Vitis vinifera VIT_13s0019g00250 Large ribosomal subunit protein uL23 N-terminal domain-containing protein

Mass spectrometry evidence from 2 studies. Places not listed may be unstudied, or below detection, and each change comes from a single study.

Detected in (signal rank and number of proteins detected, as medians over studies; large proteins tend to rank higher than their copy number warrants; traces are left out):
  leaf petiole  no. 100 of 3900 (1 study)
  leaf petiole (Vitis vinifera with Grapevine red blotch virus)  no. 110 of 4000 (1 study)
  berry skin (Vitis vinifera with Vitis berlandieri with Vitis riparia)  no. 300 of 1000 (1 study)
  berry skin  no. 330 of 1000 (1 study)
  leaf (Vitis vinifera with Grapevine red blotch virus)  no. 1100 of 3000 (1 study)
  leaf  no. 1200 of 2900 (1 study)
  young leaf  no. 1300 of 2400 (1 study)
  young leaf (Vitis vinifera with Grapevine red blotch virus)  no. 1300 of 2400 (1 study)